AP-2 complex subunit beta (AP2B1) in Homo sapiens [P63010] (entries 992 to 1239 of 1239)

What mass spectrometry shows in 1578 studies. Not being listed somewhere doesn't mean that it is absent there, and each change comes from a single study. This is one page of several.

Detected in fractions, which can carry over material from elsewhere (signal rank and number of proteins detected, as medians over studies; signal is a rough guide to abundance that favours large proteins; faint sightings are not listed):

- HNSCC cell lines, culture medium: #420 of 3000 (1 study)
- C-33 A cells, cytoplasm: #370 of 2300 (1 study)
- SW480 cells, extracellular vesicles: #310 of 1600 (2 studies, 280 to 340)
- endothelial cells, extracellular vesicles: #260 of 1100 (1 study)
- nasal epithelial cells, mucus: #490 of 4000 (1 study)
- pancreatic cancer cell lines, culture medium: #500 of 4100 (1 study)
- carotid atherosclerotic plaque, extracellular vesicles: #250 of 1100 (1 study)
- H522 cells, culture medium: #280 of 1300 (1 study)
- MDA-MB-231 cells, nucleus: #530 of 4600 (1 study)
- Caco-2 cells, culture medium: #370 of 2200 (1 study)
- aorta, anion exchange late peak: #270 of 1200 (1 study)
- adipocytes, culture medium: #320 of 1600 (1 study)
- SUIT-2 cells, culture medium: #350 of 1900 (1 study)
- aorta, whole extract: #360 of 2000 (1 study)
- U2OS cells, SDS-insoluble fraction: #260 of 1000 (1 study)
- cancer-associated fibroblasts, culture medium: #520 of 4100 (1 study)
- bronchial epithelial cells, mucus: #510 of 4000 (1 study)
- SK-OV-3 cells, extracellular vesicles: #280 of 1200 (1 study)
- MDA-MB-231 cells, extracellular vesicles: #360 of 1900 (3 studies, 340 to 550)
- kidney organoids, extracellular matrix: #490 of 3500 (1 study)
- ascites, extracellular vesicles: #450 of 2900 (1 study)
- HEK293 cells, soluble fraction: #540 of 4300 (1 study)
- breast adipose tissue, extracellular vesicles: #390 of 2300 (1 study)
- HT-29 cells, culture medium: #390 of 2200 (1 study)
- lung cancer cell lines, culture medium: #550 of 4100 (1 study)
- JEG-3 cells, extracellular vesicles (Homo sapiens with Zika virus): #340 of 1600 (1 study)
- HF-TERT fibroblasts, cell surface (Homo sapiens with human cytomegalovirus): #360 of 1700 (1 study)
- brain microvascular endothelial cells, culture medium: #360 of 1700 (1 study)
- brain microvascular endothelial cells, extracellular vesicles (Homo sapiens with Escherichia coli): #310 of 1200 (1 study)
- neuroblastoma xenograft, plasma membrane: #580 of 4300 (1 study)
- H2228 cells, culture medium: #320 of 1300 (1 study)
- PANC-1 cells, extracellular vesicles: #450 of 2500 (1 study)
- cerebral organoids, extracellular vesicles: #320 of 1300 (1 study)
- substantia nigra, neuromelanin granules: #380 of 1800 (1 study)
- angular gyrus, sarkosyl-insoluble fraction: #780 of 7500 (1 study)
- SH-SY5Y cells, plasma membrane: #620 of 4600 (1 study)
- HCT116 cells, cytoplasm: #500 of 3000 (2 studies, 300 to 690)
- SiHa cells, cytoplasm: #430 of 2200 (1 study)
- SK-N-AS cells, plasma membrane: #610 of 4400 (1 study)
- appendix, lysosome-enriched fraction: #430 of 2100 (1 study)
- HEK293T cells, FUS droplets: #450 of 2400 (1 study)
- WI-26 fibroblasts, culture medium: #410 of 2000 (1 study)
- kidney tubulointerstitium, cellular fraction: #420 of 2000 (1 study)
- BEAS-2B cells, cytoplasm: #580 of 3800 (1 study)
- HCT116 cells, nucleus: #530 of 3100 (4 studies, 200 to 600)
- COLO 205 cells, culture medium: #450 of 2200 (1 study)
- HUVEC, extracellular matrix deposit: #390 of 1700 (1 study)
- NCCIT cells, membranes: #560 of 3400 (1 study)
- middle frontal gyrus, membranes: #400 of 1700 (1 study)
- colorectal cancer cell lines, culture medium: #620 of 4100 (1 study)
- iPSC-derived cardiac fibroblast matrix, decellularized extracellular matrix: #740 of 5700 (1 study)
- MDA-MB-468 cells, culture medium: #480 of 2400 (1 study)
- T47D cells, mitochondria: #440 of 2100 (1 study)
- HEK293T cells, culture medium: #380 of 1600 (1 study)
- HEK293F cells, nucleus: #710 of 5100 (1 study)
- HEK293 cells, nucleoplasm: #630 of 4000 (1 study)
- Jurkat cells, extracellular vesicles: #640 of 4100 (2 studies, 350 to 920)
- lung adenocarcinoma cell lines, membranes: #470 of 2200 (1 study)
- vascular smooth muscle cells, extracellular vesicles: #620 of 3900 (1 study)
- RKO cells, culture medium: #470 of 2200 (1 study)
- Kelly cells, plasma membrane: #580 of 3400 (1 study)
- MCF10A cells, extracellular vesicles: #470 of 2100 (1 study)
- metastatic melanoma tissue, extracellular vesicles: #800 of 6000 (1 study)
- platelets, secretome: #450 of 1900 (1 study)
- dental pulp stem cells, culture medium: #500 of 2300 (1 study)
- hippocampus, RIPA buffer extract: #670 of 4200 (1 study)
- 3D bone model, culture medium: #500 of 2300 (1 study)
- MIHA cells, extracellular vesicles: #440 of 1800 (1 study)
- LAPC-4 cells, extracellular vesicles: #790 of 5600 (1 study)
- brain microvascular endothelial cells, extracellular vesicles: #500 of 2200 (2 studies, 330 to 660)
- MDA-MB-231 cells, cytosol: #700 of 4200 (1 study)
- MIA PaCa-2 cells, soluble fraction: #480 of 2000 (1 study)
- MHCCLM3 cells, extracellular vesicles: #420 of 1500 (1 study)
- JEG-3 cells, extracellular vesicles: #440 of 1600 (1 study)
- HEK293 cells, polysome fractions 9-10: #590 of 2900 (1 study)
- C91/PL cells, virions (Homo sapiens with Human T-lymphotropic virus 1): #500 of 2100 (1 study)
- NGP cells, plasma membrane: #830 of 5500 (1 study)
- A549 cells, nucleus: #440 of 1500 (1 study)
- HEK293T cells, extracellular vesicles: #570 of 2500 (3 studies, 270 to 600)
- myotubes, culture medium: #560 of 2500 (1 study)
- AGS cells, extracellular vesicles (Homo sapiens with Helicobacter pylori): #460 of 1600 (1 study)
- ARPE-19 cells, extracellular vesicles: #480 of 1700 (1 study)
- A549 cells, culture medium: #620 of 2900 (2 studies, 420 to 820)
- BLaER1 cells, chromatin: #810 of 4800 (1 study)
- pancreatic ductal adenocarcinoma cells, secretome: #670 of 3100 (1 study)
- K562 cells, lysosomal insoluble fraction: #720 of 3600 (1 study)
- MRC-5 cells, membranes: #520 of 1800 (2 studies, 200 to 830)
- K562 cells, NP-40-soluble fraction: #900 of 5400 (1 study)
- Expi293F cells, extracellular vesicles: #670 of 2900 (1 study)
- fibroblasts, mitochondria-enriched membranes: #700 of 3100 (1 study)
- lung, extracellular vesicles: #540 of 1800 (1 study)
- amniotic fluid, extracellular vesicles: #820 of 4100 (2 studies, 810 to 830)
- aorta, heparin cation exchange peak: #560 of 1900 (1 study)
- U2OS cells, mitochondrial membranes: #810 of 3600 (1 study)
- Man-13 embryonic stem cells, culture medium: #650 of 2300 (1 study)
- retina, RIPA buffer extract: #930 of 4600 (1 study)
- SW480 cells, culture medium: #860 of 3700 (2 studies, 480 to 1200)
- K562 cells, mitochondria: #810 of 3100 (1 study)
- liver, low-speed pellet: #870 of 3600 (1 study)
- HEK293 cells, culture medium: #740 of 2500 (1 study)
- RPMI 8226 cells, cell surface: #870 of 3400 (1 study)
- hippocampus, lysis buffer extract: #980 of 4300 (1 study)
- AMO-1 cells, cell surface: #770 of 2600 (1 study)
- rhabdomyosarcoma cells, membranes: #1000 of 4500 (1 study)
- 16HBE14o- cells, microvesicles: #950 of 3800 (1 study)
- KBM-7 cells, chromatin: #910 of 3200 (1 study)
- RPE1 cells, chromatin: #1100 of 4600 (1 study)
- virions (Zaire ebolavirus with Homo sapiens): #950 of 3300 (1 study)
- IMR-90 cells, soluble fraction: #1400 of 7100 (1 study)
- HEK293 cells, chromatin: #1100 of 4500 (1 study)
- Huh7 cells, nucleus: #1200 of 4200 (1 study)
- 16HBE14o- cells, microvesicles (Homo sapiens with Mycobacteroides abscessus): #1300 of 4500 (1 study)
- Huh7 cells, cytoplasm: #1500 of 5700 (1 study)

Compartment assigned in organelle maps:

- plasma membrane: MRC-5 cells, fibroblasts, HEK293 cells, SGBS preadipocytes, iNeurons

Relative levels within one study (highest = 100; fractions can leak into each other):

- biliary tract cancer cell lines 100, thyroid cancer cells 98, central nervous system cancer cell lines 84, kidney cancer cell lines 79, down to haematopoietic and lymphoid cancer cell lines 41
- hCMEC/D3 cells plasma membrane 100, HBMEC/ciB cells plasma membrane 63, hCMEC/D3 cells crude membranes 54, HBMEC/ciB cells crude membranes 45
- cortical neurons 100, neural progenitor cells 38, induced pluripotent stem cells 32
- hepatocytes 100, hepatic stellate cells 32, Kupffer cells 30, liver sinusoidal endothelial cells 21
- foreskin fibroblasts 100, induced pluripotent stem cells 56, embryoid bodies 54
- SET-2 cells 100, KG-1a cells 95, MV4-11 cells 89, UT-7 cells 81, down to HL-60 cells 37
- foreskin fibroblasts 100, embryonic stem cells 53, 2102Ep cells 43
- HFE cells 100, NUGC cells 71, MKN cells 49
- stromal vascular fraction 100, white adipose tissue 60, adipocytes 45
- RPE1 cells 100, U2OS cells 79, HCT116 cells 65, HEK293T cells 55
- NCI-H2030 cells 100, A431 cells 82, K562 cells 81, NCI-H1975 cells 68, down to MCF7 cells 38
- GAMG cells 100, HepG2 cells 67, A549 cells 65, Jurkat cells 54, down to RKO cells 21
- bone marrow reticulocytes 100, reticulocytes 60, red blood cells 28
- fractions of DiFi cells: extracellular vesicles 100, non-vesicular fraction 6, heavy extracellular vesicles 3
- MCF-12F cells mitochondria 100, MDA-MB-231 cells mitochondria 59, T47D cells mitochondria 18
- fractions of HEK293T cells: microsomes 100, whole 77, REEP5-positive ER membrane vesicles 53
- fractions of aorta: anion exchange early peak 100, anion exchange late peak 67, whole extract 30
- fractions of aorta: anion exchange late peak 100, whole extract 51, heparin cation exchange peak 32
- fractions of MDA-MB-231 cells: motile vesicles 100, blebbisomes 84, large extracellular vesicles 54, small extracellular vesicles 42

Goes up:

- osteogenic induction for 14 days vs growth medium (day 0), mock control cells, in human ASC/TERT1 adipose-derived mesenchymal stem cells carrying an empty vector: 1.5x (n=3)
- bone marrow (immature) reticulocytes vs circulating reticulocytes, in human bone marrow reticulocytes vs human circulating reticulocytes isolated from peripheral blood: 1.6x (n=4)
- day 70 vs day 0 of differentiation, in human cerebral organoids derived from stem cells: 1.6x (n=4)
- day 120 vs day 0 of differentiation, in human cerebral organoids derived from stem cells: 1.7x (n=4)
- neurons vs neural progenitor cells, in cortical neurons differentiated from human induced pluripotent stem cells vs neural progenitor cells differentiated from human induced pluripotent stem cells: 2.6x (n=6)
- cortical organoids (IDMA medium) vs undifferentiated iPSCs, in 10-week cortical organoids differentiated from human induced pluripotent stem cells vs human induced pluripotent stem cells (UCLiOO017-A-1 line): 5.6x (n=3)
- cortical organoids (BrainPhys medium) vs undifferentiated iPSCs, in 10-week cortical organoids differentiated from human induced pluripotent stem cells vs human induced pluripotent stem cells (UCLiOO017-A-1 line): 4.7x (n=3)
- active eosinophilic esophagitis vs controls without active disease, in esophageal biopsies from people: 1.8x (n=15)
- Httex1 72Q-GFP vs GFP alone, in urea-soluble insoluble fraction of human HEK293 cells transfected with huntingtin exon 1 constructs: 3.1x (n=3)
- TSPAN3 overexpression vs CD63 overexpression, in extracellular vesicles from human HEK-293T cells: 2.1x (n=3)
- MG132 vs DMSO in cysteine-free medium, in human HEK293T cells: 1.6x (n=4)
- induced hepatocytes vs iPSCs, both control, in induced hepatocytes differentiated from human iPSCs in culture vs human induced pluripotent stem cells: 1.9x (n=5)
- Ngn2-induced neurons (18 days) vs hiPSCs, in human hiPSC-derived Ngn2-induced neurons vs human hiPSCs: 1.7x (n=2)
- ATG12 knockout vs wild type, in day-12 induced neurons derived from human H9 embryonic stem cells: 1.3x (n=3)
- 9 days of differentiation vs undifferentiated iPSCs, in human iPSC-derived NGN2-induced glial-free excitatory neurons (igNeurons) differentiated from iPSCs: 1.9x (n=3)
- day 40 neurons vs undifferentiated iPSCs, in human iPSC-derived NGN2-induced glial-free excitatory neurons (igNeurons) differentiated from iPSCs: 2.8x (n=3)
- day 10 of neuronal differentiation vs undifferentiated iPSCs, in human KOLF2.1J iPSCs differentiated into neurons in culture: 1.7x (n=5)
- day 14 of neuronal differentiation vs undifferentiated iPSCs, in human KOLF2.1J iPSCs differentiated into neurons in culture: 1.9x (n=5)
- day 21 of neuronal differentiation vs undifferentiated iPSCs, in human KOLF2.1J iPSCs differentiated into neurons in culture: 2.2x (n=5)
- day 28 of neuronal differentiation vs undifferentiated iPSCs, in human KOLF2.1J iPSCs differentiated into neurons in culture: 2.1x (n=5)
- day 13 of differentiation vs day 0 iPSCs, in human Ff-I01 iPSCs differentiated into hepatocyte-like cells in 2D culture: 1.3x (n=3)
- day 17 of differentiation vs day 0 iPSCs, in human Ff-I01 iPSCs differentiated into hepatocyte-like cells in 2D culture: 1.8x (n=2)
- day 21 of differentiation vs day 0 iPSCs, in human Ff-I01 iPSCs differentiated into hepatocyte-like cells in 2D culture: 1.6x (n=3)
- diabetic kidney disease vs non-diseased kidney, in formalin-fixed paraffin-embedded kidney explant tissue from humans: 1.7x (n=5)
- day 15 of differentiation vs day 0, wild type, in human LUHMES cells differentiated towards neurons in culture: 2.3x (n=3)
- palbociclib (7 days) vs DMSO, in serum-free culture medium of human MDA-MB-231 breast cancer cells: 1.6x (n=3)
- pancreatic ductal adenocarcinoma vs normal, in formalin-fixed paraffin-embedded pancreas tissue from people: 1.7x (n=9)
- PC3 prostate cancer cells vs benign RWPE-1 cells, both in MEM, in human PC3 prostate cancer cells vs human RWPE-1 benign prostate epithelial cells: 1.6x (n=3)
- ZNF217 knockout vs wild type, in human RC-K8 lymphoma cell clones: 1.4x (n=4)
- palbociclib alone (enlarged) vs palbociclib plus Torin1 for 6 days, in human RPE1 cells arrested in G1 with palbociclib: 1.3x (n=3)
- differentiated vs undifferentiated, wild type, in human SH-SY5Y neuroblastoma cells: 1.5x (n=3)
- TNF plus cycloheximide (24 h) vs before treatment, in culture supernatant of human THP-1 cells: 2.9x (n=4)

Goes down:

- SARS-CoV-2 infection vs mock, in primary human brain astrocytes cultured from healthy cortical tissue: 1.4x (n=3)
- HIV-1 and SARS-CoV-2 co-infection vs mock, in primary human brain astrocytes cultured from healthy cortical tissue: 1.3x (n=3)
- 3D bioreactor vs 2D plate culture, exomeres, in conditioned medium of human DiFi colorectal cancer cells: 4.5x (n=3)
- 3D bioreactor vs 2D plate culture, supermeres, in conditioned medium of human DiFi colorectal cancer cells: 9.3x (n=3)
- MARCHF6 knockout vs non-targeting control, in human HEK293T cells: 1.3x (n=3)
- MERS-CoV infection (24 h) vs mock, in human Huh7 hepatoma cells: 1.4x (n=3)
- iPSC 201B7 vs parental dermal fibroblasts, in human induced pluripotent stem cells 201B7 vs human dermal fibroblasts HDF1388 in culture: 3x (n=3)
- ATP6V1E1 knockdown vs non-targeting control, in lysosomes isolated by Lyso-IP from human K562 CRISPRi cells (total lysosomal extract): 1.7x (n=3)
- chromophobe renal cell carcinoma tumour vs adjacent healthy kidney tissue, in adjacent non-tumour kidney tissue from patients with chromophobe renal cell carcinoma: 1.7x (n=10)
- differentiation day 3 (72 h) vs proliferating myoblasts (day -1), in immortalized human KM155C25 skeletal muscle satellite cells: 1.6x (n=3)
- differentiation day 4 (96 h) vs proliferating myoblasts (day -1), in immortalized human KM155C25 skeletal muscle satellite cells: 1.7x (n=3)
- lung adenocarcinoma vs matched adjacent normal lung, in surgically resected lung tissue from lung adenocarcinoma patients: 1.6x (n=22)
- CL1-5 cell line vs CL1-0 cell line, in membrane proteins from human lung adenocarcinoma cell lines: 1.9x (n=3)
- erythrocytes vs circulating reticulocytes, in human erythrocytes isolated from peripheral blood vs human circulating reticulocytes isolated from peripheral blood: 2x (n=4)
- osteoblastic vs osteolytic prostate cancer bone metastasis, in decalcified lumbar vertebral cancellous bone from human cadavers: 1.5x (n=14)

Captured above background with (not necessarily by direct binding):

- HA-SARS-CoV ORF9b pull-down vs control pull-down, in anti-HA pull-downs from human A549 cells expressing HA-tagged viral proteins: 9.2x (n=4)
- TCL1A antibody pull-down vs IgG isotype control, in immunoprecipitates from human chronic lymphocytic leukemia cells vs immunoprecipitates from human B-cell lysates: 2.1x (n=3)
- Sid bait pull-down vs resin without bait, untreated cells, in Sid-bait resin pull-downs from human cultured cells: quantified only in untreated, Sid (n=3)
- EZH1 pull-down vs IgG control, quiescent cells, in anti-EZH1 pull-downs from human fibroblasts vs anti-IgG pull-downs from human fibroblasts: 3.1x (n=3)
- BirA*-GR pull-down vs BirA* alone, both vehicle-treated, in BioID streptavidin pull-downs of BirA*-GR from human Flp-In T-REx 293 cells vs streptavidin pull-downs of BirA* control from human Flp-In T-REx 293 cells: quantified only in GR vehicle (n=2)
- RNA1.2 sense probe vs antisense probe, in lncRNA RAP-MS pull-downs from human foreskin fibroblasts lytically infected with HCMV Toledo: quantified only in RNA1.2 sense (n=2)
- RNPS1 C-terminal deletion-TurboID vs NLS-TurboID control, in streptavidin pull-downs of biotinylated proteins from human HEK293 Flp-In T-REx cells expressing FLAG-TurboID constructs: quantified only in RNPS1 DelC (n=4)
- APEX-ABCC4 vs knockout cells without APEX construct, DMSO-treated, in streptavidin pull-downs of APEX-ABCC4 proximity labeling in ABCC4-knockout HEK293 cells: quantified only in ABCC4 DMSO (n=2)
- alkyne probe ABP865 pull-down vs DMSO, in streptavidin pull-downs of probe-labelled HEK293 cell lysate: quantified only in Probe ABP865 (n=3)
- SLC4A4 pull-down vs GFP alone, in StrepTactin pull-downs from doxycycline-induced human HEK 293 cells overexpressing a Strep-HA-tagged bait: 34x (n=2)
- APEX2-SEC12 vs APEX2 alone, in TECPR2 mutant cells, in human 293T cells expressing APEX2 alone or APEX2-tagged ER exit site components: 2.5x (n=4)
- APEX2-SEC13 vs APEX2 alone, in TECPR2 mutant cells, in human 293T cells expressing APEX2 alone or APEX2-tagged ER exit site components: 4.3x (n=4)
- APEX2-SEC16A vs APEX2 alone, in TECPR2 mutant cells, in human 293T cells expressing APEX2 alone or APEX2-tagged ER exit site components: 2.7x (n=4)
- APEX2-SEC23B vs APEX2 alone, in TECPR2 mutant cells, in human 293T cells expressing APEX2 alone or APEX2-tagged ER exit site components: 2.3x (n=4); this study has 2 more such comparisons
- MCP-BEL1-VP16x2 pull-down vs unfused MCP pull-down, in anti-FLAG pull-downs from human HEK293T cells expressing dCas9 and a CXCR4-targeting gRNA: quantified only in BEL1-VP16x2 (n=4)
- MCP-VP16x2-BEL1 pull-down vs unfused MCP pull-down, in anti-FLAG pull-downs from human HEK293T cells expressing dCas9 and a CXCR4-targeting gRNA: quantified only in VP16x2-BEL1 (n=4)
- BBS6-GFP pull-down vs GFP alone, in anti-GFP pull-downs from human HEK293T cells transfected with GFP constructs: 54x (n=4)
- anti-AAK1 IP from wild-type vs AAK1 knockout cells, in anti-AAK1 immunoprecipitates from human hTERT RPE1 cells: 25x (n=4)
- anti-G9a pull-down vs control IgG pull-down, in immunoprecipitates from human induced pluripotent stem cells: quantified only in G9a IP (n=3, technical repeats)
- AS25 monobody pull-down vs HA4 Y87A control monobody pull-down, in streptavidin pull-downs with biotinylated monobodies from human K562 cell lysate: quantified only in AS25 (n=3)
- BirA-TAZ pull-down vs BirA empty, in streptavidin BioID pull-downs from human LX-2 hepatic stellate cells: 3x (n=3)
- anti-ER pull-down vs rabbit IgG, both Nutlin-treated, in RIME pull-downs from human MCF7 cells: 2.3x (n=4)
- IFNAR1-TurboID vs Lyn11-GFP-TurboID, both with IFN-α2 for 20 min, in streptavidin pull-downs of biotinylated proteins from human MRC-5/hTERT lung fibroblasts expressing TurboID fusions: 2.4x (n=3)
- TMEM9B-AS1 RNA pull-down vs negative control RNA pull-down, in RNA pull-downs from differentiated primary human skeletal muscle myotubes: 12x (n=3)
- MAP1B pull-down vs control pull-down, cytosolic fraction, in immunoprecipitates from cytosolic fractions of human neural stem cells: quantified only in cytosol MAP1B (n=3)
- anti-BOLL pull-down vs IgG control pull-down, in immunoprecipitates from oocyte-like cells differentiated from human H9 embryonic stem cells with BMP4 and BOLL overexpression: 2.2x (n=2)
- endocytosed biotinylated capture vs control capture, hypoxia, in streptavidin pull-downs from patient-derived glioblastoma culture U3047MG: 4x (n=3)
- Flag-VHL pull-down vs control pull-down, in anti-FLAG pull-downs from human RCC4 cells: 3.5x (n=3)
- APEX2-CCNF biotinylation with biotin-phenol vs without biotin-phenol, in streptavidin pull-downs from human SH-SY5Y cells stably expressing myc-APEX2-CCNF: 3.1x (n=3)
- basolateral biotinylated pull-down vs non-biotinylated background, in NeutrAvidin pull-downs from polarized human T84 cell monolayers on transwell inserts: 2.6x (n=4)
- FOSL1 pull-down vs control IgG, in anti-FOSL1 immunoprecipitates from in vitro differentiated human Th17 cells derived from umbilical cord blood naive CD4+ T cells: quantified only in FOSL1 IP (n=3)
- MCL1 pull-down vs control IgG, in control siRNA cells, in immunoprecipitates from human U2OS cells: 3.2x (n=3)
- MCL1 pull-down vs control IgG, in HUWE1 siRNA cells, in immunoprecipitates from human U2OS cells: 5x (n=3)

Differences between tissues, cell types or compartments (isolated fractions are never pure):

- embryonal carcinoma cells vs foreskin fibroblasts, in Homo sapiens: 2x lower (n=3)
- late vs early endosomes, infected without amphotericin B, in Homo sapiens A549 cells: 1.8x lower (n=3)
- primary adipocytes vs stromal vascular fraction, in Homo sapiens: 2x lower (n=7)
- anion exchange late peak vs protein extract, in guanidine-HCl extracts of thoracic aortic aneurysm tissue from patients: 2x higher (n=4)
- anion exchange early peak vs protein extract, in guanidine-HCl extracts of thoracic aortic aneurysm tissue from patients: 3.2x higher (n=3)
- artery vs adjacent parenchyma, non-demented control, in Homo sapiens: 1.7x lower (n=4)
- nucleus vs cytoplasm in mock-infected cells, in Homo sapiens cultured cells: 1.6x higher (n=4)
- exomeres vs extracellular vesicle pellet, 3D culture, in conditioned medium of human DiFi colorectal cancer cells: 2.4x lower (n=3)
- supermeres vs extracellular vesicle pellet, 3D culture, in conditioned medium of human DiFi colorectal cancer cells: 11x lower (n=3)
- heavy EVs vs small EVs, in conditioned medium of human DiFi colorectal cancer cells grown in a 3D hollow-fiber bioreactor: 12x lower (n=4)
- non-vesicular fraction vs small EVs, in conditioned medium of human DiFi colorectal cancer cells grown in a 3D hollow-fiber bioreactor: 13x lower (n=4)
- embryonic stem cells vs foreskin fibroblasts, in Homo sapiens: 1.8x lower (n=3)
- fibroblasts vs embryonic stem cells, in Homo sapiens: 2.1x higher (n=3)
- fibroblastic foci vs IPF alveoli, in laser-capture microdissected formalin-fixed lung tissue from humans: 2.5x higher (n=12)
- fibroblasts vs iPSCs, in Homo sapiens: 1.8x higher (n=3)
- foreskin fibroblasts vs H9 embryonic stem cells, in Homo sapiens: 1.4x higher (n=3)
- foreskin fibroblasts vs HS980 embryonic stem cells, in Homo sapiens: 1.4x higher (n=3)
- nuclear vs cytoplasmic fraction, mock-infected, in Homo sapiens foreskin fibroblasts: 3.6x higher (n=3)
- plasma membrane vs crude membrane in hCMEC/D3 cells, in Homo sapiens hCMEC/D3 cells: 1.7x higher (n=3)
- hepatic stellate cells vs hepatocytes, in Homo sapiens: 2.5x lower (n=3)
- hiPS cells vs HEK293 cells, both carrying inducible KRAB-dCas9, in Homo sapiens: 1.6x higher (n=3)
- neurites vs somata, wild-type ZNF804A, in Homo sapiens iPSC-derived cortical neurons: 1.6x higher (n=5)
- liver sinusoidal endothelial cells vs hepatocytes, in Homo sapiens: 4.5x lower (n=3)
- MCF-7 vs HEK293 cells, in Homo sapiens: 1.5x higher (n=3)
- MoVes vs small EVs, in extracellular vesicles from human MDA-MB-231 breast cancer cells: 2.4x higher (n=3)
- extracellular vesicle fraction vs soluble factor fraction, in serum-free conditioned medium of human MRC5 lung fibroblasts: 3.2x lower (n=5)
- islets vs exocrine tissue, non-pregnant, in Homo sapiens: 1.7x higher (n=6)
- PC3 vs 22RV1 cells, both vehicle controls in full medium, in Homo sapiens: 2x higher (n=2)
- small membrane-bound remnants vs cell lysate, in human SW480 colorectal cancer cells: 1.9x higher (n=3)
- small membrane-bound remnants vs cell lysate, in human SW620 colorectal cancer cells: 1.7x higher (n=3)
- whole adipose tissue vs stromal vascular fraction, in Homo sapiens: 1.5x lower (n=7)
- white matter vs cortex in control brain, in laser-microdissected formalin-fixed post-mortem human brain tissue: 1.9x lower (n=3)

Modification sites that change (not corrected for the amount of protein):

- K5 ubiquitylation (GlyGly on lysine) (P63010): atrial fibrillation vs sinus rhythm, in left atrial appendage tissue of patients undergoing cardiac valve surgery: 2.1x higher (n=3)
- Y6 tyrosine phosphorylation (P63010): CSK inhibitor (15 min) vs DMSO, in human HBL1 B-cell lymphoma cells: 4.6x higher (n=3)
- Y6 phosphorylation (P63010): DYRK1B-SFB overexpression (doxycycline, 36 h) vs DYRK1B control line, in human RPE1 epithelial cells: 1.8x higher (n=2)